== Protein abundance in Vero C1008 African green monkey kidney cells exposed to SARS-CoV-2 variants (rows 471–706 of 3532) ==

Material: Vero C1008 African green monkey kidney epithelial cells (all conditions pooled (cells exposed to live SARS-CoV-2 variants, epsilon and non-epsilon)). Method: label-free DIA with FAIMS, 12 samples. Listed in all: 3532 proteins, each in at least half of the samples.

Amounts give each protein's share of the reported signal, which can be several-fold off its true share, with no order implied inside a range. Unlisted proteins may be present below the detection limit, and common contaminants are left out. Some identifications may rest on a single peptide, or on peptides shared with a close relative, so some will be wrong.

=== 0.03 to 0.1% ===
• ACADM
• ACO1
• ALDH9A1
• CAPZB
• CNBP
• COPB2
• CPOX
• CRYZ
• DDB1
• DECR1
• DNM1L
• EEF1E1
• EIF4A1
• ESYT1
• GDI1/GDI2
• GFAP
• GLOD4
• GNB2
• HSD17B4
• IARS1
• IGF2BP2
• ISYNA1
• LAP3
• LMNB1
• MLEC
• MYOF
• NDUFB10
• NDUFS1
• OGDH/OGDHL
• PAICS
• PEBP1
• PGRMC1
• PRPF4
• PSMA1
• PSMC3
• PSMC5
• PSMC6
• PSMD2
• RAB5A/RAB5C/RAB5B
• RANBP1
• RPS19
• RSL1D1
• SNRPD3
• SRP9
• TIMM44
• TJP1
• UGGT1
• USP7
• YARS1
• YWHAH

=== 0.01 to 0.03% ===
• ABHD10
• ACAA2
• ACACA
• ACP1
• AFG3L2
• ANXA11
• ARCN1
• ARF3/ARF1
• ARHGEF1
• ARL1
• ARPC4
• ATP5F1C
• ATP6V1A
• ATP6V1B2
• BAG6
• BDH2
• BPGM
• BTF3
• C3
• CALU
• CAPN2
• CARHSP1
• CDC37
• CDC42
• CDV3
• CEPT1
• CISD2
• CKAP4
• COPB1
• COPS4
• COPS8
• COX7A2
• CPNE3
• CPSF3
• CRKL
• CTNNB1
• CTNND1
• CTPS1
• CYRIB
• DAD1
• DCTN2
• DECR2
• DEK
• DHX15
• DKC1
• DLD
• DNAAF5
• DNM2
• DPYSL3
• DRG1
• EFHD2
• EIF2S3
• EIF3L
• EIF4A3
• EIF6
• EML4
• EPCAM
• EPRS1
• ERMP1
• ERO1A
• ERP44
• ETHE1
• FAM120A
• FHL2
• FLOT2
• FSCN1
• GLO1
• GLRX3
• GLS
• GNPDA1
• GRPEL1
• GSR
• GTPBP4
• H2AZ1/H2AZ2
• H2BC11/H2BC17/H2BC3/…
• HADH
• HARS1
• HMGCL
• HNRNPA3
• HNRNPUL2
• HSD17B11
• HSPA4L/HSPH1
• IARS2
• IDE
• IPO5
• IPO7
• ITGAV
• ITGB2
• ITGB3
• JPT1
• KPNA6
• LAMB1
• LAMP2
• LARS1
• LGALS3
• LTA4H
• MAPRE1
• MRPL19
• MRPS11
• MSN
• MYEF2
• MYO1C
• NCAPG
• NME2P1/NME1/NME2
• NSF
• NUCB2
• NUP133
• OLA1
• PARP1
• PC
• PCBD1
• PCYOX1
• PDCD6IP
• PDZK1
• PGM2
• POTEJ/ACTB/ACTG1/…
• PPP1CA
• PPP2CB/PPP2CA
• PRPF8
• PSMA7
• PSMC2
• PSMC4
• PSMD1
• PTMS
• PYGL/PYGB
• RALY
• RANBP2
• RBBP4/RBBP7
• RBM12
• RBM14
• RBMX
• RBPMS
• RIDA
• RNPEP
• RPA1
• RPL18
• RPL22
• RPL23A
• RPL26/RPL26L1
• RPL3
• RPL31
• RPS17
• RPS29
• RRM1
• RSU1
• RTCB
• SAMM50
• SDHB
• SEC24C
• SERPINB6
• SF3A1
• SF3A3
• SFXN1
• SLC25A6
• SMCHD1
• SNRNP70
• SNRPB/SNRPN
• SNRPD2
• SNRPE
• SOD2
• SRR
• SRSF9
• STIM1
• STMN1
• STOM
• STRAP
• SUGT1
• TMOD3
• TNPO1
• TOMM40
• TPD52
• TPM3/TPM2/TPM1/…
• TRAP1
• UBA2
• UBA3
• UBAP2L
• UBE2K
• UBE2L3
• UQCRFS1
• USP39
• VAT1
• VPS35
• XPO1
• XRN2
• YWHAG
• ZNF706